# C5orf24 (UPF0461 protein C5orf24), Homo sapiens

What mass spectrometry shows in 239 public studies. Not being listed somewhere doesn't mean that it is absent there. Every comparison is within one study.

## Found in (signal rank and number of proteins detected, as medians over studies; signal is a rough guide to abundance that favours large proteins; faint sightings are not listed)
- kidney organoids | rank 1200 of 4200 (1 study)
- SK-N-BE(2)-C cells | rank 1600 of 4700 (1 study)
- Ishikawa cells | rank 2000 of 6800 (1 study)
- A375R cells | rank 1900 of 5600 (1 study)
- stem cell-derived islets | rank 1800 of 4700 (1 study)
- KCNR cells | rank 2600 of 8700 (1 study)
- neurons | rank 2300 of 5800 (1 study)
- MD55A3 cells | rank 2700 of 7700 (1 study)
- SEM cells | rank 2800 of 8100 (1 study)
- Merkel cell carcinoma xenograft tumor (Homo sapiens with Mus musculus) | rank 3400 of 11000 (1 study)
- double-positive cells | rank 2600 of 5800 (1 study)
- Mast97 cells | rank 3100 of 8700 (1 study)
- pancreatic cancer cells | rank 2600 of 5900 (2 studies, 2300 to 2900)
- LNCaP AI cells | rank 2900 of 6700 (1 study)
- neutrophils | rank 1900 of 2900 (1 study)
- BeWo b30 cells | rank 2200 of 4000 (1 study)
- MAST109 cells | rank 3400 of 8700 (1 study)
- telencephalic organoids | rank 2800 of 5900 (1 study)
- mammary epithelial and breast cancer cell lines | rank 2400 of 4300 (1 study)
- T-REx-293 cells | rank 3500 of 8900 (1 study)
- SK-N-SH cells (Homo sapiens with Severe acute respiratory syndrome coronavirus 2) | rank 2600 of 4600 (1 study)
- HMC3 cells | rank 3500 of 8100 (2 studies, 2400 to 4500)
- cerebral organoids | rank 3400 of 7500 (3 studies, 3400 to 3800)
- A549 cells (Homo sapiens with Influenza A virus) | rank 3700 of 8800 (2 studies, 3200 to 4200)
- SK-MEL-28 cells | rank 4100 of 11000 (1 study)
- BE(2)-C cells | rank 3400 of 7400 (1 study)
- mammary xenograft tumor (Homo sapiens with Mus musculus) | rank 3600 of 8100 (1 study)
- iPSC-derived cardiomyocytes | rank 3700 of 8500 (2 studies, 2500 to 5000)
- iPSC-derived cardioids | rank 2800 of 4600 (1 study)
- K029A cells | rank 3300 of 6300 (1 study)
- 22Rv1 cells | rank 2900 of 4900 (3 studies, 1900 to 3100)
- SK-OV-3 cells | rank 2600 of 3900 (1 study)
- bone marrow plasma cells | rank 3200 of 5900 (1 study)
- proximal tubular epithelial cells | rank 3400 of 6400 (1 study)
- prostate cancer cells | rank 4200 of 9600 (1 study)
- AC16 cells (Homo sapiens with Severe acute respiratory syndrome coronavirus 2) | rank 2800 of 4400 (1 study)
- kidney tubules | rank 3100 of 5000 (1 study)
- SK-N-BE(2) cells | rank 3600 of 6600 (2 studies, 3200 to 4000)
- QBI-293 cells | rank 3700 of 7000 (1 study)
- Hs 578T cells | rank 3400 of 5800 (1 study)
- SH-SY5Y cells | rank 3900 of 7500 (11 studies, middle half 3700 to 4900)
- pericytes (Homo sapiens with Human immunodeficiency virus 1 with Severe acute respiratory syndrome coronavirus 2) | rank 3700 of 6500 (1 study)
- pericytes (Homo sapiens with Severe acute respiratory syndrome coronavirus 2) | rank 3700 of 6500 (1 study)
- iPSC-derived endothelial cells | rank 3800 of 6700 (1 study)
- BT40 cells | rank 3100 of 4600 (1 study)
- HEK293 cells | rank 3900 of 7100 (18 studies, middle half 3300 to 4200)
- A549 cells | rank 4100 of 7700 (8 studies, middle half 3600 to 4800)
- A375 cells | rank 3700 of 6400 (6 studies, 2100 to 4900)
- LS180 cells | rank 4900 of 11000 (1 study)
- PNT1A cells | rank 3400 of 5300 (1 study)
- SK-N-BE(2) cells (Homo sapiens with Human alphaherpesvirus 3) | rank 3500 of 5600 (1 study)
- induced neurons | rank 4200 of 8100 (2 studies, 3600 to 4900)
- neural progenitor cells | rank 3900 of 6700 (2 studies, 2700 to 5000)
- MDA-MB-468 cells | rank 4900 of 11000 (1 study)
- colon cancer cells | rank 3700 of 6100 (1 study)
- SNU-C5 cells | rank 4300 of 8000 (1 study)
- HEK293T cells | rank 4100 of 7300 (13 studies, middle half 3300 to 5000)
- fibroblasts (Homo sapiens with Murine respirovirus) | rank 4100 of 7300 (1 study)
- OVCAR-8 cells | rank 3900 of 6600 (1 study)
- MCF-7 cells | rank 4200 of 7600 (6 studies, 3100 to 5500)
- RKO cells | rank 4100 of 7100 (2 studies, 3700 to 4500)
- SNU-C5 cells (Homo sapiens with Escherichia coli) | rank 4600 of 9100 (1 study)
- MIA PaCa-2 cells | rank 4100 of 7000 (3 studies, 3400 to 5700)
- adrenal gland | rank 3900 of 6300 (1 study)
- MM.1S cells | rank 3800 of 5800 (2 studies, 2900 to 4600)
- U937 cells | rank 4200 of 7300 (1 study)
- giant cell tumor of bone cells | rank 4200 of 7000 (1 study)
- LGG275 astrocytoma cells | rank 3600 of 5300 (1 study)
- AsPC-1 cells | rank 4100 of 6700 (1 study)
- osteosarcoma cells | rank 4200 of 7100 (1 study)
- MDA-MB-231 cells | rank 4200 of 7100 (6 studies, 2600 to 5700)
- Jurkat cells | rank 4600 of 8400 (3 studies, 4500 to 6300)
- skin tumor | rank 4100 of 6500 (1 study)
- pancreatic neuroendocrine neoplasm | rank 4200 of 7000 (1 study)
- 1BR3-hTERT cells | rank 4400 of 7400 (1 study)
- embryoid bodies | rank 4300 of 7200 (1 study)
- fibroblasts | rank 4400 of 7500 (2 studies, 4100 to 4700)
- LS174T cells | rank 4000 of 6000 (1 study)
- gastric cancer cell lines | rank 4400 of 7500 (1 study)
- SUM159PT cells | rank 4300 of 7200 (1 study)
- H460 cells | rank 4200 of 6500 (1 study)
- colorectal cancer organoids | rank 4100 of 6200 (1 study)
- articular chondrocytes | rank 4400 of 7200 (1 study)
- lung | rank 5100 of 9800 (2 studies, 4800 to 5500)
- CD4+ T cells | rank 4600 of 7700 (2 studies, 4200 to 5000)
- induced pluripotent stem cells | rank 4600 of 7900 (2 studies, 4300 to 5000)
- TT cells | rank 4700 of 8100 (1 study)
- EBC-1 cells | rank 4400 of 7100 (1 study)
- HaCaT cells | rank 4200 of 6600 (1 study)
- Ewing sarcoma cells | rank 4500 of 7300 (1 study)
- pericytes | rank 4200 of 6500 (1 study)
- valve interstitial cells | rank 4600 of 7600 (1 study)
- HT-29 cells | rank 4400 of 6800 (1 study)
- KM12 cells | rank 4400 of 6700 (1 study)
- MCF10A cells | rank 4100 of 6000 (2 studies, 3900 to 4400)
- GAMG cells | rank 4600 of 7400 (1 study)
- renal proximal tubular epithelial cells (Homo sapiens with BK polyomavirus) | rank 4300 of 6400 (1 study)
- mobilized peripheral blood CD34+ cells | rank 5000 of 8300 (1 study)
- HepG2 cells | rank 4600 of 7300 (7 studies, 2800 to 5300)
- LNCaP cells | rank 4800 of 7800 (2 studies, 3900 to 5700)
- Calu-3 cells (Homo sapiens with Severe acute respiratory syndrome coronavirus 2) | rank 4700 of 7400 (1 study)
- Huh7 cells | rank 5000 of 8200 (5 studies, 4300 to 5600)
- leukemic stem/progenitor cells | rank 4900 of 7800 (1 study)
- LM2 cells | rank 4700 of 7100 (1 study)
- BT-549 cells | rank 4700 of 7000 (1 study)
- HUVEC | rank 5100 of 8500 (1 study)
- HAP1 cells | rank 4700 of 7200 (5 studies, 4400 to 6200)
- NB1 cells | rank 5100 of 8300 (2 studies, 4400 to 5800)
- iPSC-derived neural cells | rank 5100 of 8300 (1 study)
- renal proximal tubular epithelial cells | rank 4500 of 6400 (1 study)
- K562 cells | rank 4900 of 7500 (4 studies, 2600 to 5500)
- Flp-In T-REx 293 cells | rank 5100 of 8300 (1 study)
- U2OS cells | rank 4900 of 7600 (3 studies, 3000 to 5900)
- lentoid bodies | rank 5300 of 8700 (1 study)
- foreskin fibroblasts | rank 4800 of 7200 (1 study)
- mesenchymal stem cells | rank 4900 of 7500 (1 study)
- SW480 cells | rank 5200 of 8200 (2 studies, 4900 to 5400)
- 1321N1 cells | rank 5900 of 11000 (1 study)
- SW620 cells | rank 5100 of 7900 (1 study)
- HMy2.C1R cells | rank 5100 of 7700 (1 study)
- 293T cells (Homo sapiens with Severe acute respiratory syndrome coronavirus 2) | rank 5000 of 7600 (1 study)
- 293T cells | rank 5000 of 7600 (1 study)
- endothelial colony forming cells | rank 5300 of 8300 (1 study)
- bone marrow mesenchymal stem cells | rank 4900 of 7100 (1 study)
- PSN1 cells | rank 5600 of 8900 (1 study)
- OV231 cells | rank 5000 of 7200 (1 study)
- MV4-11 cells | rank 5100 of 7400 (1 study)
- HCT116 cells | rank 5100 of 7400 (9 studies, middle half 4300 to 5100)
- brain endothelial cells | rank 5500 of 8500 (1 study)
- PANC-1 cells | rank 5400 of 8200 (2 studies, 4800 to 6000)
- NALM-6 cells | rank 5400 of 8100 (1 study)
- OCI-Ly1 cells | rank 5400 of 7900 (1 study)
- lung endothelial cells | rank 5600 of 8500 (1 study)
- RC-K8 cells | rank 5400 of 7800 (1 study)
- medulloblastoma | rank 5500 of 8200 (1 study)
- kidney endothelial cells | rank 5700 of 8500 (1 study)
- iPSC-derived dopaminergic neurons | rank 5700 of 8800 (1 study)
- medulloblastoma tumor | rank 5600 of 8300 (1 study)
- aortic endothelial cells | rank 5700 of 8600 (1 study)
- SK-MEL-147 cells | rank 5500 of 8000 (1 study)
- liver endothelial cells | rank 5700 of 8400 (1 study)
- SK-MEL-2 cells | rank 5600 of 8000 (1 study)
- cardiac endothelial cells | rank 5800 of 8400 (1 study)
- NCI-H660 cells | rank 6300 of 9500 (1 study)
- D283 Med cells | rank 6400 of 9600 (1 study)
- HT-1080 cells | rank 6200 of 8900 (1 study)

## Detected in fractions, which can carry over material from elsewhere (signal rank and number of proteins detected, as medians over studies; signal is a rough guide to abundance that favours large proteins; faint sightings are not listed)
- HEK293 cells, Sarkosyl-soluble fraction | rank 890 of 3300 (1 study)
- HEK293F cells, nucleus | rank 1200 of 5100 (1 study)

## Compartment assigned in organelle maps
- chromatin | U2OS cells, A549 cells
- nucleus, including speckles | MCF7 cells, U251 cells
- nucleus | HEK293 cells, iNeurons

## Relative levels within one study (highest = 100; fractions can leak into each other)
- HLE cells 100, HLF cells 96, SNU-387 cells 95, SNU-182 cells 81, down to HuH-6 cells 15
- HLE cells 100, HLF cells 96, SNU-387 cells 94, SNU-182 cells 81, down to Huh-6 cells 15
- fractions of neural stem cells: nucleus 100, whole 17, cytosol 12

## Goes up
- SARS-CoV-2 infection vs mock — primary human brain astrocytes cultured from healthy cortical tissue — 1.5x (n=3)
- HIV-1 and SARS-CoV-2 co-infection vs mock — primary human brain astrocytes cultured from healthy cortical tissue — 1.5x (n=3)
- day 25 vs day 0 of differentiation — human cerebral organoids derived from stem cells — 5.2x (n=4)
- day 43 vs day 0 of differentiation — human cerebral organoids derived from stem cells — 2.2x (n=4)
- day 70 vs day 0 of differentiation — human cerebral organoids derived from stem cells — 1.9x (n=4)
- cortical organoids (IDMA medium) vs undifferentiated iPSCs — 10-week cortical organoids differentiated from human induced pluripotent stem cells vs human induced pluripotent stem cells (UCLiOO017-A-1 line) — 2x (n=3)
- embryoid bodies vs iPSCs — embryoid bodies differentiated from human hi12 iPSCs vs human hi12 induced pluripotent stem cells — 1.8x (n=3)
- embryoid body differentiation vs undifferentiated stem cells — embryoid bodies differentiated from human H9 embryonic stem cells vs human H9 embryonic stem cells — 1.7x (n=3)
- MG132 (from 2 h after infection) vs no MG132, in vaccinia virus infection at 12 h — human HFFF-TERT fibroblasts — 1.4x (n=3)
- Ngn2-induced neurons (18 days) vs hiPSCs — human hiPSC-derived Ngn2-induced neurons vs human hiPSCs — 4.8x (n=2)
- day 7 of neuronal induction vs undifferentiated iPSCs — human iPSC-derived cells carrying doxycycline-inducible NGN2, cultured feeder-free — 3.1x (n=3)
- day 14 of neuronal induction vs undifferentiated iPSCs — human iPSC-derived cells carrying doxycycline-inducible NGN2, cultured feeder-free — 3x (n=3)
- iPSC-derived endothelial cells (day 21) vs undifferentiated iPSCs — human iPSC-derived endothelial cells vs human induced pluripotent stem cells — 5.1x (n=3)
- day 17 of differentiation vs day 0 — human induced pluripotent stem cells differentiated into keratinocytes in culture — 2.2x (n=5)
- day 3 of neuronal differentiation vs undifferentiated iPSCs — human KOLF2.1J iPSCs differentiated into neurons in culture — 2x (n=5)
- day 7 of neuronal differentiation vs undifferentiated iPSCs — human KOLF2.1J iPSCs differentiated into neurons in culture — 3.1x (n=5)
- day 10 of neuronal differentiation vs undifferentiated iPSCs — human KOLF2.1J iPSCs differentiated into neurons in culture — 2.1x (n=5)
- day 14 of neuronal differentiation vs undifferentiated iPSCs — human KOLF2.1J iPSCs differentiated into neurons in culture — 2.7x (n=5); this study has 2 more such comparisons
- day 7 of differentiation vs day 0 iPSCs — human Ff-I01 iPSCs differentiated into hepatocyte-like cells in 2D culture — 1.8x (n=3)
- day 9 of differentiation vs day 0 iPSCs — human Ff-I01 iPSCs differentiated into hepatocyte-like cells in 2D culture — 1.6x (n=3)
- day 11 of differentiation vs day 0 iPSCs — human Ff-I01 iPSCs differentiated into hepatocyte-like cells in 2D culture — 2.5x (n=3)
- day 13 of differentiation vs day 0 iPSCs — human Ff-I01 iPSCs differentiated into hepatocyte-like cells in 2D culture — 2.6x (n=3)
- differentiated vs undifferentiated, wild type — human SH-SY5Y neuroblastoma cells — 1.7x (n=3)
- 2% DMSO vs N2B27 medium without DMSO — human naive pluripotent stem cells differentiated in 2D culture toward trophectoderm — 2x
- H2O2 (60 min) vs untreated — chromatin fraction of human U2OS cells — 2.3x (n=4)
- laminar shear stress vs static — human umbilical vein endothelial cells (HUVEC) cultured under flow or static conditions — 1.7x (n=4)
- laminar vs oscillatory shear stress — human umbilical vein endothelial cells (HUVEC) cultured under flow or static conditions — 2x (n=4)
- fibroid vs myometrium — uterine fibroid tissue from women undergoing surgery vs uterine myometrium tissue from women undergoing surgery for uterine fibroids — 1.4x (n=39)

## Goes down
- 6 Gy irradiation (48 h) vs untreated, in PBRM1 knockout cells — human 1BR3-hTERT immortalized fibroblasts — 1.5x (n=2)
- PeS-9 (4 µM, 48 h) vs DMSO vehicle — human 22Rv1 prostate cancer cells — 2.3x (n=3)
- osteogenic induction for 14 days vs growth medium (day 0), mock control cells — human ASC/TERT1 adipose-derived mesenchymal stem cells carrying an empty vector — 1.5x (n=3)
- osteogenic induction for 14 days vs growth medium (day 0), control shRNA cells — human ASC/TERT1 adipose-derived mesenchymal stem cells carrying a control shRNA vector — 2.8x (n=3)
- EBV infection (4 days) vs uninfected — primary B cells isolated from human peripheral blood and cultured — 1.9x (n=3)
- EBV infection (7 days) vs uninfected — primary B cells isolated from human peripheral blood and cultured — 2x (n=3)
- EBV infection (14 days) vs uninfected — primary B cells isolated from human peripheral blood and cultured — 2x (n=3)
- EBV infection (28 days) vs uninfected — primary B cells isolated from human peripheral blood and cultured — 1.8x (n=3)
- SARS-CoV-2 infection (24 h) vs mock — human Calu-3 cells — 1.4x (n=3)
- alpha variant SARS-CoV-2 (7 days) vs not infected — human Calu-3 lung adenocarcinoma cells — 1.4x (n=3)
- covalent PIN1 inhibitor CL41 vs DMSO — cultured human cells — 1.5x (n=2)
- TM9SF2 knockdown vs non-targeting shRNA control — human H460 lung cancer cells — 1.7x (n=3)
- BRG1 knockout after 8 months vs early time point — human HCT116 colorectal cancer cells — 1.3x (n=2)
- cycloheximide (100 µg/ml, 24 h) vs DMSO — human HEK293 cells — 1.3x (n=3)
- CC-885 (1 µM, 24 h) vs DMSO — human HEK293 cells — 1.3x (n=3)
- ATP5F1B knockout vs wild type — human HEK293 cells — 1.5x (n=3)
- SDHA knockout vs control — human HEK293 cells — 1.6x (n=3)
- hypoxia (1% O2, 1 week) vs normoxia (21% O2) — human HEK293 wild-type cells — 1.5x (n=3)
- MG132 vs DMSO in complete medium — human HEK293T cells — 2.1x (n=4)
- MLN4924 vs DMSO in complete medium — human HEK293T cells — 1.6x (n=4)
- MG132 vs DMSO in cysteine-free medium — human HEK293T cells — 2.4x (n=4)
- replicative senescent vs proliferative — NP-40-soluble fraction of human IMR90 lung fibroblasts — 1.8x (n=4)
- replicative senescent vs proliferative, both ATP-supplemented — NP-40-soluble fraction of human IMR90 lung fibroblasts — 1.5x (n=4)
- replicative senescent vs proliferative — total lysate of human IMR90 lung fibroblasts — 1.6x (n=4)
- Inflachromene (5 days) vs untreated — proliferative early-passage human IMR90 lung fibroblasts — 1.7x (n=3)
- serum starvation (0.01% FBS, 1 day) vs complete medium — proliferative early-passage human IMR90 lung fibroblasts — 1.7x (n=3)
- ATG12 knockout vs wild type — human H9 embryonic stem cell-derived induced neurons at day 20 of differentiation — 1.4x (n=4)
- iPSC 201B7 vs parental dermal fibroblasts — human induced pluripotent stem cells 201B7 vs human dermal fibroblasts HDF1388 in culture — 1.8x (n=3)
- HSV-1 (MOI 0.1, 5 days) vs mock infection — human iPSC-derived (KOLF2.1J) neurons differentiated for 21 days — 3.6x (n=3)
- CDS2 knockout vs control sgRNA — human K562 leukemia cells — 1.6x (n=4)
- compound T (48 h) vs DMSO — human LNCaP cells — 1.9x (n=3)
- palbociclib (7 days) vs DMSO, in serum-containing medium — human MDA-MB-231 breast cancer cells — 2.1x (n=2)
- palbociclib (7 days) vs DMSO, serum-free medium for the last 24 h — human MDA-MB-231 breast cancer cells — 1.8x (n=3)
- WEHI-092 (10 µM, 24 h) vs DMSO — human MiaPaCa-2 pancreatic cancer cells — 1.7x (n=5)
- ONECUT2 induction with doxycycline vs uninduced — human NCI-H510 small cell lung cancer cells with doxycycline-inducible ONECUT2 — 1.7x (n=4)
- compound T (48 h) vs DMSO — human NCI-H660 cells — 1.7x (n=3)
- wheldone (1 µM, 24 h) vs DMSO — human OV231 ovarian cancer cells — 1.6x (n=3)
- hypoxia (1% O2, 24 h) vs normoxia (20% O2, 24 h) — primary proximal tubular epithelial cells cultured from human kidney — 1.3x (n=3)
- day 8 vs day 0 of neuronal induction, 2D culture — human ReNcell neural stem cells differentiated into neurons — 1.4x (n=2)
- day 18 vs day 0 of neuronal induction, 2D culture — human ReNcell neural stem cells differentiated into neurons — 1.9x (n=2)
- day 8 vs day 0 of neuronal induction, 3D culture — human ReNcell neural stem cells differentiated into neurons — 2x (n=2)
- day 18 vs day 0 of neuronal induction, 3D culture — human ReNcell neural stem cells differentiated into neurons — 3.8x (n=2)
- palbociclib alone (enlarged) vs palbociclib plus Torin1 for 6 days — human RPE1 cells arrested in G1 with palbociclib — 1.9x (n=3)
- enlarged cells vs contact-inhibited cells, both in palbociclib for 6 days — human RPE1 cells arrested in G1 with palbociclib — 1.8x (n=3)
- 10 µM TCBPS vs DMSO (8 days) — in vitro differentiated human SGBS adipocytes — 2.6x (n=4)
- FT671 vs DMSO, undifferentiated — human SH-SY5Y neuroblastoma cells — 1.6x (n=3)
- MVA infection (12 h) vs mock-infected (12 h) — PMA-differentiated human THP-1 macrophages — 1.4x (n=2)
- MVA infection with cytosine arabinoside (12 h) vs mock-infected (12 h) — PMA-differentiated human THP-1 macrophages — 1.4x (n=2)
- heat-inactivated MVA (12 h) vs mock-infected (12 h) — PMA-differentiated human THP-1 macrophages — 1.3x (n=2)

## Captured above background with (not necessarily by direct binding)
- anti-SND1 pull-down vs IgG, uninfected cells — co-immunoprecipitations from human A549-ACE2 cells — 2.9x (n=2)
- anti-SND1 pull-down vs IgG, SARS-CoV-2 infected cells — co-immunoprecipitations from human A549-ACE2 cells — 5.2x (n=2)
- EHMT2-BirA*Flag pull-down vs BirA*Flag alone — streptavidin pull-downs from human HEK293 cells — 4.1x (n=3)
- eGFP-FAN1 pull-down vs parental cells without GFP-FAN1 — GFP-Trap pull-downs from nuclear-enriched extracts of human HEK293 Flp-In T-REx cells — 3.6x (n=4)
- C-terminal BirA-PAX3-FOXO1 proximity labelling vs BirA alone — streptavidin pull-downs of biotinylated proteins from human HEK293T cells — quantified only in C-BirA PAX3-FOXO1 (n=4)
- chromatosome (unmodified H1.2) pull-down vs empty beads — streptavidin-bead pull-downs from human HEK293T cell lysate — quantified only in chromatosome unmodified (n=3)
- anti-SUMO2/3 IP vs control IgG IP, in wild-type cells — immunoprecipitates from human U2OS cells — quantified only in WT SUMO2/3 IP (n=3)
- anti-SUMO2/3 IP vs control IgG IP, in SENP3 knockout cells — immunoprecipitates from human U2OS cells — quantified only in KO SUMO2/3 IP (n=3)

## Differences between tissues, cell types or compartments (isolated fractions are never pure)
- nucleus vs cytosol, resting cells — Homo sapiens CD4+ T cells — 4.7x higher (n=3)
- nucleus vs cytoplasm in mock-infected cells — Homo sapiens cultured cells — quantified only in mock nucleus (n=4)
- nuclear fraction vs cytoplasmic fraction — Homo sapiens HEK293F cells — quantified only in nucleus input (n=4)
- HLE cells vs PH5CH hepatocytes — Homo sapiens — 1.7x higher (n=3)
- hiPS cells vs HEK293 cells, both carrying inducible KRAB-dCas9 — Homo sapiens — 12x lower (n=3)
- CD44-negative GLAST-negative oligodendrocyte-like cells vs CD44-positive GLAST-positive astrocyte-like cells — sorted cells of the IDH1-mutant astrocytoma-derived line LGG275 after growth factor withdrawal — 2x higher (n=3)
- nucleus vs whole cell input — human neural stem cells — 5.7x higher (n=4)
- nucleus vs cytosol — human neural stem cells — 7.5x higher (n=4)

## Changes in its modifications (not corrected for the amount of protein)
- S121 phosphorylation (Q7Z6I8): vvDD-IL2 vaccinia virus infection vs mock — human PANC-1 pancreatic carcinoma cells — 2x lower (n=4)
- S121 phosphorylation (Q7Z6I8): LB-100 (4 µM, 12 h) vs untreated — human SW-480 colorectal adenocarcinoma cells — quantified only in LB-100 (n=4)
- S137 phosphorylation (Q7Z6I8): 30 min anti-IgM stimulation vs unstimulated, both with DMSO solvent — human BL-2 Burkitt lymphoma cells — 3.4x lower (n=2)
- S137 phosphorylation (Q7Z6I8): 10% serum (10 min) vs untreated — human DLD-1 cells — 4.3x lower (n=4)
- S180 phosphorylation (Q7Z6I8): vvDD-IL2 vaccinia virus infection vs mock — human PANC-1 pancreatic carcinoma cells — 1.9x higher (n=4)
- S180 phosphorylation (Q7Z6I8): DYRK1A(WT)-SFB overexpression vs parental — human RPE-1 retinal pigment epithelial cells — 1.4x lower (n=4)
- S71 phosphorylation (Q7Z6I8): vvDD-IL2 vaccinia virus infection vs mock — human PANC-1 pancreatic carcinoma cells — 6.3x higher (n=4)